ATXN7L3B, Ataxin-7-like protein 3B, Homo sapiens [Q96GX2]

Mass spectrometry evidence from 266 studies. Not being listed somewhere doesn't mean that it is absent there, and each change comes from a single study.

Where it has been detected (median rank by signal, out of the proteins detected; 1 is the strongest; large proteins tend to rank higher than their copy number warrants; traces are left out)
• double-positive cells [rank 1100 of 5800 (1 study)]
• SH-SY5Y cells [rank 1500 of 7300 (6 studies, 1200 to 4000)]
• telencephalic organoids [rank 1400 of 5900 (1 study)]
• neurons [rank 1400 of 5800 (1 study)]
• neural progenitor cells [rank 1600 of 7300 (3 studies, 630 to 2500)]
• BT-474 cells [rank 1900 of 8000 (2 studies, 1500 to 2300)]
• teratoma [rank 1300 of 3400 (1 study)]
• LUHMES cells [rank 1500 of 4700 (2 studies, 1200 to 1700)]
• aortic smooth muscle cells [rank 1700 of 5300 (1 study)]
• iPSC-derived neurons [rank 1900 of 6600 (3 studies, 1800 to 2300)]
• MCF-7 cells [rank 2000 of 6400 (13 studies, middle half 1700 to 3300)]
• IMR-90 cells [rank 2200 of 7500 (1 study)]
• SK-N-BE(2)-C cells [rank 1800 of 4700 (1 study)]
• iPSC-derived midbrain dopaminergic neurons [rank 2100 of 6800 (2 studies, 1200 to 3000)]
• EA.hy926 cells [rank 2300 of 7900 (2 studies, 1800 to 2800)]
• melanoma cells [rank 2200 of 7400 (1 study)]
• iPSC-derived dopaminergic neurons [rank 2500 of 8800 (1 study)]
• Flp-In 293 cells [rank 2400 of 7700 (1 study)]
• endothelial colony forming cells [rank 2500 of 8300 (1 study)]
• EBC-1 cells [rank 2000 of 5000 (2 studies, 1900 to 2100)]
• HEK293T cells [rank 2400 of 7000 (17 studies, middle half 1900 to 3000)]
• brain endothelial cells [rank 2800 of 8500 (1 study)]
• hepatic progenitor cells [rank 1700 of 3400 (1 study)]
• embryonic stem cells [rank 2900 of 9000 (3 studies, 1100 to 3700)]
• frontal lobe [rank 1700 of 2900 (1 study)]
• neural stem cells [rank 2800 of 8400 (2 studies, 1500 to 4200)]
• induced pluripotent stem cells [rank 2800 of 7800 (6 studies, 1600 to 4200)]
• intrahepatic cholangiocarcinoma cell lines [rank 1600 of 2700 (1 study)]
• lung endothelial cells [rank 2900 of 8500 (1 study)]
• NIH:OVCAR-3 cells [rank 2200 of 4900 (1 study)]
• liver endothelial cells [rank 2900 of 8400 (1 study)]
• pluripotent stem cells [rank 2400 of 5600 (1 study)]
• U2OS cells [rank 2700 of 7100 (4 studies, 1100 to 4200)]
• HEK293 Flp-In cells [rank 2900 of 8400 (1 study)]
• iPSC-derived podocytes [rank 1900 of 3400 (1 study)]
• HUVEC [rank 3100 of 8900 (2 studies, 2700 to 3400)]
• Huh7 cells [rank 3200 of 9800 (3 studies, 3100 to 6400)]
• blood outgrowth endothelial cells [rank 3000 of 8300 (1 study)]
• SGBS preadipocytes [rank 1700 of 2600 (1 study)]
• cerebral organoids [rank 2800 of 7200 (2 studies, 1500 to 4200)]
• aortic endothelial cells [rank 3100 of 8600 (1 study)]
• SW480 cells [rank 2600 of 5800 (2 studies, 2100 to 3200)]
• kidney organoids [rank 2000 of 3500 (1 study)]
• blastocyst [rank 2600 of 5800 (1 study)]
• NLF cells [rank 2100 of 3600 (1 study)]
• lymphoma cell lines [rank 3300 of 9100 (1 study)]
• K562 cells [rank 3000 of 7300 (11 studies, middle half 1500 to 4400)]
• mammary epithelial and breast cancer cell lines [rank 2300 of 4300 (1 study)]
• HT-29 cells [rank 3400 of 9400 (2 studies, 3300 to 3500)]
• A375 cells [rank 3100 of 7400 (4 studies, 2500 to 3800)]
• Merkel cell carcinoma xenograft tumor (Homo sapiens with Mus musculus) [rank 3700 of 11000 (1 study)]
• HD-MB03 cells [rank 2400 of 4300 (2 studies, 2200 to 2600)]
• kidney endothelial cells [rank 3300 of 8500 (1 study)]
• AML cells [rank 2700 of 5700 (1 study)]
• NT2-D1 cells [rank 2500 of 4800 (1 study)]
• HEK293A cells [rank 2400 of 4400 (1 study)]
• OPM-2 cells [rank 3300 of 8100 (1 study)]
• cardiac endothelial cells [rank 3400 of 8400 (1 study)]
• IGROV1 cells [rank 2700 of 5200 (1 study)]
• MOLT-4 cells [rank 3000 of 6100 (1 study)]
• SK-MEL-147 cells [rank 3400 of 8000 (1 study)]
• HT-1080 cells [rank 3500 of 8200 (3 studies, 3300 to 4900)]
• SaOS-2 cells [rank 2800 of 5400 (2 studies, 900 to 4800)]
• A549 cells (Homo sapiens with Influenza A virus) [rank 3300 of 7300 (2 studies, 2900 to 3800)]
• Jurkat cells [rank 3400 of 7500 (6 studies, 2300 to 4900)]
• iPSC-derived midbrain progenitor cells [rank 3200 of 6700 (1 study)]
• A2780 cells [rank 3400 of 7300 (3 studies, 2800 to 3700)]
• WaGa cells (Homo sapiens with Merkel cell polyomavirus) [rank 2500 of 4000 (1 study)]
• peripheral blood mononuclear cells [rank 3300 of 6600 (1 study)]
• MV4-11 cells [rank 3400 of 7400 (3 studies, 2100 to 4200)]
• MCF7 and T47D cells [rank 3500 of 7400 (1 study)]
• HEK293 cells [rank 3400 of 7100 (20 studies, middle half 2800 to 4200)]
• induced neurons [rank 3900 of 8700 (2 studies, 3100 to 4600)]
• glioblastoma cells [rank 2500 of 3600 (1 study)]
• 22Rv1 cells [rank 3400 of 6700 (3 studies, 1200 to 3800)]
• stem cell-derived cerebral organoids [rank 3100 of 5600 (1 study)]
• A549-ACE2 cells [rank 3000 of 5100 (1 study)]
• KURAMOCHI cells [rank 3000 of 5100 (1 study)]
• LNCaP cells [rank 3500 of 6600 (3 studies, 3200 to 5700)]
• NCI-H2030 cells [rank 3800 of 7900 (1 study)]
• DLD-1 cells [rank 4200 of 9300 (2 studies, 3400 to 5000)]
• SK-MEL-2 cells [rank 3500 of 6600 (1 study)]
• BLM cells [rank 3800 of 7700 (1 study)]
• MDA-MB-231 cells [rank 3500 of 6400 (5 studies, 1000 to 6200)]
• A549-ACE2 cells (Homo sapiens with Severe acute respiratory syndrome coronavirus 2) [rank 3100 of 5200 (1 study)]
• embryoid bodies [rank 4200 of 9000 (1 study)]
• Kasumi-1 cells [rank 2900 of 4200 (1 study)]
• mobilized peripheral blood CD34+ cells [rank 4000 of 8300 (1 study)]
• LP-1 cells [rank 4000 of 8100 (1 study)]
• HEL cells [rank 3300 of 5500 (1 study)]
• MEG-01 cells [rank 3800 of 7300 (2 studies, 3500 to 4200)]
• SK-N-BE(2) cells [rank 3700 of 6800 (2 studies, 3500 to 3900)]
• mesenchymal stem cells [rank 3600 of 6300 (1 study)]
• KG-1a cells [rank 3500 of 6000 (1 study)]
• Panc-1 cells [rank 3700 of 6600 (5 studies, 1000 to 4200)]
• colon cancer cells [rank 3500 of 6100 (1 study)]
• THP-1 cells [rank 3600 of 6200 (2 studies, 3000 to 4200)]
• MCF10A cells [rank 4200 of 8400 (2 studies, 4100 to 4400)]
• AGS cells [rank 3700 of 6500 (2 studies, 3600 to 3800)]
• SK-OV-3 cells [rank 3200 of 4800 (1 study)]
• iPSC-derived cardiomyocytes [rank 4900 of 11000 (1 study)]
• THP-1 macrophages [rank 3500 of 5500 (1 study)]
• RKO cells [rank 4000 of 7400 (1 study)]
• dermal fibroblasts [rank 4000 of 7100 (2 studies, 3200 to 4800)]
• A549 cells [rank 4200 of 8100 (6 studies, 3400 to 5600)]
• OCI-AML2 cells [rank 3400 of 5200 (2 studies, 2700 to 4100)]
• ovarian tumor [rank 4300 of 8100 (2 studies, 4200 to 4300)]
• JHOC-5 cells [rank 3900 of 6900 (2 studies, 2700 to 5100)]
• ES-2 cells [rank 3300 of 4800 (1 study)]
• HPAC cells [rank 3700 of 6100 (1 study)]
• PC-3 cells [rank 4100 of 7500 (3 studies, 2900 to 4600)]
• HAP1 cells [rank 4200 of 7600 (5 studies, 3000 to 5600)]
• leukemic stem/progenitor cells [rank 4200 of 7800 (1 study)]
• HepG2 cells [rank 4300 of 8200 (7 studies, 2100 to 5400)]
• Calu-3 cells (Homo sapiens with Severe acute respiratory syndrome coronavirus 2) [rank 4200 of 7500 (2 studies, 3400 to 5000)]
• cholangiocytes [rank 4200 of 7500 (1 study)]
• UM-UC-3 cells [rank 3500 of 5200 (1 study)]
• WM239A cells [rank 4200 of 7200 (1 study)]
• PSN1 cells [rank 4700 of 8900 (1 study)]
• lentoid bodies [rank 4700 of 8700 (1 study)]
• colon goblet cells [rank 4200 of 6800 (1 study)]
• A431 cells [rank 4600 of 8000 (2 studies, 4500 to 4700)]
• pancreatic neuroendocrine neoplasm [rank 4300 of 7000 (1 study)]
• A673 cells [rank 4100 of 6300 (1 study)]
• HCT116 cells [rank 4000 of 6100 (9 studies, middle half 3000 to 4300)]
• LPS141 cells [rank 4700 of 8200 (1 study)]
• mammary xenograft tumor (Homo sapiens with Mus musculus) [rank 4700 of 8100 (1 study)]
• DAOY cells [rank 4000 of 5900 (2 studies, 3400 to 4700)]
• lung [rank 4000 of 5800 (3 studies, 2300 to 6000)]
• QBI-293 cells [rank 4400 of 7000 (1 study)]
• prostate cancer organoids [rank 4500 of 7100 (1 study)]
• colorectal tumor [rank 4800 of 8000 (2 studies, 3300 to 6300)]
• DU145 cells [rank 4100 of 6000 (1 study)]
• cervical squamous cell carcinoma cells [rank 4300 of 6300 (1 study)]
• U937 cells [rank 4300 of 6400 (1 study)]
• SW620 cells [rank 4400 of 6500 (1 study)]
• iPSC-derived neuronal cells [rank 4700 of 7600 (1 study)]
• GP2d cells [rank 4300 of 6200 (1 study)]
• prostate cancer cells [rank 5400 of 9600 (1 study)]
• BJ-5ta cells [rank 4400 of 6400 (1 study)]
• MDA-MB-468 cells [rank 5800 of 11000 (1 study)]
• SW1990 cells [rank 4800 of 7000 (1 study)]
• colon organoids [rank 5000 of 7500 (1 study)]
• iPSC-derived neural cells [rank 5200 of 8300 (1 study)]
• iPSC-derived macrophages [rank 5500 of 9100 (1 study)]
• U-87 MG cells [rank 5000 of 7400 (1 study)]
• SNU-C5 cells [rank 5200 of 8000 (1 study)]
• foreskin fibroblasts [rank 5500 of 9000 (1 study)]
• SNU-C5 cells (Homo sapiens with Escherichia coli) [rank 5600 of 9100 (1 study)]
• Ewing sarcoma cells [rank 5000 of 7300 (1 study)]
• GAMG cells [rank 5000 of 7400 (1 study)]
• iPSC-derived retinal pigment epithelium [rank 5100 of 7600 (1 study)]
• MEL202 R625G-DEG cells [rank 5200 of 7900 (1 study)]
• Caco-2 cells [rank 5100 of 7400 (1 study)]
• placenta barrier model [rank 5000 of 7200 (1 study)]
• NCI-H1975 cells [rank 5300 of 7900 (1 study)]
• LS180 cells [rank 6500 of 11000 (1 study)]
• NCI-H660 cells [rank 6100 of 9500 (1 study)]
• JJN-3 cells [rank 5800 of 8400 (1 study)]
• 1321N1 cells [rank 6800 of 11000 (1 study)]

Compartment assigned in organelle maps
• cytosol [HEK293 cells]

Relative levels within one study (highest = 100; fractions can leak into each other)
• haematopoietic and lymphoid cancer cell lines 100, soft tissue cancer cell lines 62, prostate cancer cell lines 59, bone cancer cell lines 57, down to thyroid cancer cells 20
• LCC2 cells 100, MCF7 cells 87, HCC1187 cells 64, HCC1937 cells 51, down to SK-BR-3 cells 34
• T47D cells 100, MCF7 cells 75, CAL-51 cells 60, HCC38 cells 57, down to BT-20 cells 35
• HCC1599 cells 100, HCC1937 cells 90, BT-549 cells 66, HCC2157 cells 66, down to MDA-MB-468 cells 45
• embryonic stem cells 100, embryoid bodies 82, foreskin fibroblasts 46
• embryonic stem cells 100, embryoid bodies 86, foreskin fibroblasts 51
• SK-MEL-1 cells 100, SH-4 cells 83, A375 cells 65, SK-MEL-3 cells 51, down to RPMI-7951 cells 27
• Hep3B cells 100, PH5CH hepatocytes 41, Huh7 cells 41, HuH-1 cells 39, down to PLC/PRF/5 cells 17
• MCF7 cells 100, SK-MEL-147 cells 43, NCI-H2030 cells 35, BLM cells 33, down to NCI-H1975 cells 15
• Hep3B cells 100, PH5CH-LTm cells 61, PH5CM-LTb1 cells 59, Huh7 cells 41, down to PLC/PRF/5 cells 17
• NIH:OVCAR-3 cells 100, JHOC-5 cells 71, IGROV1 cells 68, KURAMOCHI cells 59, down to SK-OV-3 cells 28
• K562 cells 100, NOMO-1 cells 54, MOLM-16 cells 44

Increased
• human 22Rv1 prostate cancer cells vs human RWPE-1 benign prostate epithelial cells | 22Rv1 prostate cancer cells vs benign RWPE-1 cells, both in MEM | 2.7× (n=3)
• primary B cells isolated from human peripheral blood and cultured | EBV infection (2 days) vs uninfected | 2.6× (n=3)
• primary B cells isolated from human peripheral blood and cultured | EBV infection (4 days) vs uninfected | 3.1× (n=3)
• primary B cells isolated from human peripheral blood and cultured | EBV infection (7 days) vs uninfected | 2.4× (n=3)
• primary B cells isolated from human peripheral blood and cultured | EBV infection (14 days) vs uninfected | 2.1× (n=3)
• primary B cells isolated from human peripheral blood and cultured | EBV infection (28 days) vs uninfected | 2× (n=3)
• human Calu-3 cells | SARS-CoV-2 infection (24 h) vs mock | 1.5× (n=3)
• cultured human cells | FBL knockdown vs scrambled control, 48 h | 1.6× (n=3)
• cultured human cells | FBL knockdown vs scrambled control, 96 h | 1.3× (n=3)
• human HCT-116 colon cancer cells | CB039 (24 h) vs DMSO | 1.5× (n=4)
• human HCT-116 colon cancer cells | CB093 (24 h) vs DMSO | 1.5× (n=4)
• human HEK293 cells | MFN2-FLAG re-expression vs MFN2 knockout | 1.5× (n=5)
• proliferative early-passage human IMR90 lung fibroblasts | DMAG-17 (3 days) vs untreated | 2.2× (n=3)
• H9 human embryonic stem cells differentiating into induced neurons by NGN2 induction | day 1 vs day 0 of neuronal differentiation | 1.6× (n=2)
• H9 human embryonic stem cells differentiating into induced neurons by NGN2 induction | day 6 vs day 0 of neuronal differentiation | 1.3× (n=2)
• H9 human embryonic stem cells differentiating into induced neurons by NGN2 induction | day 8 vs day 0 of neuronal differentiation | 2× (n=2)
• H9 human embryonic stem cells differentiating into induced neurons by NGN2 induction | day 10 vs day 0 of neuronal differentiation | 1.8× (n=2)
• H9 human embryonic stem cells differentiating into induced neurons by NGN2 induction | day 12 vs day 0 of neuronal differentiation | 1.4× (n=2)
• human H9 embryonic stem cell-derived induced neurons at day 12 of differentiation | FAM134C-GFP rescue vs double knockout without rescue | 1.3× (n=3)
• human induced pluripotent stem cells 201B7 vs human dermal fibroblasts HDF1388 in culture | iPSC 201B7 vs parental dermal fibroblasts | 4.4× (n=3)
• human K562 chronic myeloid leukemia cells and their imatinib-resistant derivative ImR | imatinib-resistant ImR vs parental K562, both drug-free | 1.8× (n=4)
• human LNCaP prostate cancer cells vs human RWPE-1 benign prostate epithelial cells | LNCaP prostate cancer cells vs benign RWPE-1 cells, both in MEM | 3× (n=3)

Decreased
• human A549-ACE2 cells | SARS-CoV-2 infection (24 h) vs mock | 1.5× (n=4)
• human ASC/TERT1 adipose-derived mesenchymal stem cells carrying an empty vector | osteogenic induction for 14 days vs growth medium (day 0), mock control cells | 1.6× (n=3)
• 10-week cortical organoids differentiated from human induced pluripotent stem cells vs human induced pluripotent stem cells (UCLiOO017-A-1 line) | cortical organoids (IDMA medium) vs undifferentiated iPSCs | quantified only in iPSC (n=3)
• human HCC827 lung adenocarcinoma cells | gefitinib-resistant HCC827/GR vs parental HCC827 | 1.9× (n=3)
• human HCT116 colorectal cancer cells | BRG1 knockout after 8 months vs early time point | 1.4× (n=2)
• human HEK293 cells | BI03058451 (1 µM, 24 h) vs DMSO | 1.8× (n=3)
• human HEK293 cells | cycloheximide (100 µg/ml, 24 h) vs DMSO | 2× (n=3)
• human HEK293 cells | CC-885 (1 µM, 24 h) vs DMSO | 1.7× (n=3)
• human HEK293 cells | COX6B1 knockout vs wild type | quantified only in Wild type (n=3)
• human HEK293 cells | ATP5F1B knockout vs wild type | 2.6× (n=3)
• human HEK293T cells | chronic heat stress 39 °C for 1 day vs 37 °C, Hsp90α knockout | 1.7× (n=3)
• human HEK293T cells | NDUFB10 knockout vs wild type | 1.9× (n=3)
• human HEK293T cells | MG132 vs DMSO in complete medium | 1.5× (n=4)
• human HEK293T cells | MG132 vs DMSO in cysteine-free medium | 1.9× (n=4)
• human HMC3 microglial cells | narciclasine (24 h) vs DMSO | 3× (n=3)
• human Huh7 hepatoma cells | 10 mM FAC with copper vs untreated | 1.9× (n=4)
• human hiPSC-derived Ngn2-induced neurons vs human hiPSCs | Ngn2-induced neurons (18 days) vs hiPSCs | 1.9× (n=2)
• human NGN3-inducible iPSC-derived neurons (NGN3m line) differentiated in culture | day 5 vs day 0 of doxycycline-induced NGN3 differentiation | 1.6× (n=3)
• human iPSC-derived (KOLF2.1J) neurons differentiated for 21 days | H1N1 (MOI 5, 5 days) vs mock infection | 2.2× (n=3)
• human Ff-I01 iPSCs differentiated into hepatocyte-like cells in 2D culture | day 7 of differentiation vs day 0 iPSCs | 2.9× (n=3)
• human Ff-I01 iPSCs differentiated into hepatocyte-like cells in 2D culture | day 9 of differentiation vs day 0 iPSCs | 2.1× (n=3)
• human Ff-I01 iPSCs differentiated into hepatocyte-like cells in 2D culture | day 11 of differentiation vs day 0 iPSCs | 2.7× (n=3)
• human Ff-I01 iPSCs differentiated into hepatocyte-like cells in 2D culture | day 13 of differentiation vs day 0 iPSCs | 2.9× (n=3); this study has 2 more such comparisons
• human K562 cells stably transduced with a lentiviral vector | LIN28A overexpression vs empty vector | 1.3× (n=3)
• iPSC-derived kidney organoids at day 20 of differentiation | hypoxia (1% O2, 48 h) vs normoxia at day 20 | 1.8× (n=4)
• human LNCaP cells grown in charcoal-stripped serum medium | 10 nM R1881 vs ethanol vehicle | 2× (n=3)
• human LNCaP cells | compound T (48 h) vs DMSO | 2.2× (n=3)
• human MCF7 breast cancer cells | co-culture with MDA-MB-231 cells (24 h, Transwell) vs culture alone | 1.5× (n=3)
• human MCF7 breast cancer cells | tamoxifen-resistant (TAMR) vs parental, both serum-starved and unstimulated | 1.6× (n=3)
• human MDA-MB-231 triple-negative breast cancer cells | cisplatin-resistant vs cisplatin-sensitive | 1.9× (n=3)
• human MDA-MB-231 breast cancer cells | palbociclib (7 days) vs DMSO, in serum-containing medium | 1.4× (n=2)
• human MDA-MB-231 breast cancer cells | palbociclib (7 days) vs DMSO, serum-free medium for the last 24 h | 1.3× (n=3)
• human NCI-H1944 lung adenocarcinoma cells | IFN-γ (48 h) vs no IFN-γ, both with PTP4A1 siRNA | 1.4× (n=3)
• human high-grade serous ovarian cancer cells | BCL2 inhibitor (72 h) vs DMSO | quantified only in DMSO (n=3)
• pancreatic cells differentiated in vitro from human embryonic stem cell line HUES8 | day 59 duct-like organoids vs day 13 pancreatic progenitors | 1.6× (n=3)
• human PaTu-8988T pancreatic cancer cells | 5 uM brequinar (24 h) vs DMSO | 1.6× (n=3)
• human PC3 prostate cancer cells vs human RWPE-1 benign prostate epithelial cells | PC3 prostate cancer cells vs benign RWPE-1 cells, both in MEM | quantified only in RWPE-1 MEM (n=3)
• human PC3 cells | compound T (48 h) vs DMSO | 3.9× (n=3)
• human ReNcell neural stem cells differentiated into neurons | day 18 vs day 0 of neuronal induction, 2D culture | 1.9× (n=2)
• in vitro differentiated human SGBS adipocytes | 10 µM TBBPA vs DMSO (4 days) | 1.8× (n=4)
• in vitro differentiated human SGBS adipocytes | 10 µM TBBPA vs DMSO (8 days) | 2.3× (n=4)
• human SH-SY5Y neuroblastoma cells | retinoic acid in 10% FBS for 6 days vs undifferentiated | 2.4× (n=3)
• human SH-SY5Y neuroblastoma cells | retinoic acid then retinoic acid plus TPA in 10% FBS for 6 days vs undifferentiated | 2.8× (n=3)
• intact dorsal forebrain-enriched telencephalic organoids grown from human H9 embryonic stem cells | day 60 vs day 40 | 1.3× (n=3)
• intact dorsal forebrain-enriched telencephalic organoids grown from human H9 embryonic stem cells | day 90 vs day 60 | 1.3× (n=3)
• undifferentiated human THP-1 monocytic cells | 20 nm ammonium gold nanoparticles (15 µg/mL, 24 h) vs untreated | 5.1× (n=3)
• PMA-differentiated human THP-1 macrophages | MVA infection (12 h) vs mock-infected (12 h) | 1.8× (n=2)
• PMA-differentiated human THP-1 macrophages | MVA infection with cytosine arabinoside (12 h) vs mock-infected (12 h) | 1.6× (n=2)
• PMA-differentiated human THP-1 macrophages vs human THP-1 cells | PMA-differentiated M0 macrophages vs undifferentiated THP-1 monocytes | quantified only in THP-1 monocytes (n=3)
• human U251 glioblastoma cells under continuous temozolomide treatment | temozolomide for 6 days vs untreated | 3× (n=5)
• human U251 glioblastoma cells under continuous temozolomide treatment | temozolomide for 10 days vs untreated | 1.6× (n=5)
• human WERI-RB1 retinoblastoma cells | etoposide-resistant WERI-ETOR vs parental WERI-RB1 | quantified only in WERI-RB1 (n=5)

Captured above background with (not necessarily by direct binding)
• anti-HA pull-downs from human SH-SY5Y neuroblastoma cell lysates | HA-Ub-PA probe pull-down vs no-probe control | 3.1× (n=2)

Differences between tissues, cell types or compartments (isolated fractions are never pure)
• Homo sapiens CD4+ T cells | nucleus vs cytosol, resting cells | 3.5× lower (n=3)
• Homo sapiens CD4+ T cells | membrane/organelle fraction vs cytosol, resting cells | 3.7× lower (n=3)
• Homo sapiens | foreskin fibroblasts vs H9 embryonic stem cells | 2.1× lower (n=3)
• Homo sapiens | foreskin fibroblasts vs HS980 embryonic stem cells | 2× lower (n=3)
• Homo sapiens | KURAMOCHI vs NIHOVCAR3 cells | 1.7× lower (n=6)
• human neural stem cells | nucleus vs whole cell input | 1.8× lower (n=4)
• Homo sapiens | hSYN1::dTomato+ neurons vs SOX2::EGFP+ progenitors at day 40 | 1.9× lower (n=3)
• Homo sapiens | hSYN1::dTomato+ neurons vs SOX2::EGFP+ progenitors at day 60 | 1.3× lower (n=3)
• Homo sapiens | ductal organoids vs exocrine tissue | quantified only in Ductal organoids (n=2)

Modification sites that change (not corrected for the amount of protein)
• S92 phosphorylation (Q96GX2): human ML-1 cells | 10% serum (10 min) vs untreated | 1.5× lower (n=4)
• S92 phosphorylation (Q96GX2): human OVCAR5 ovarian cancer cells | cisplatin for 24 h vs untreated, V5 control cells | 2.4× lower (n=4)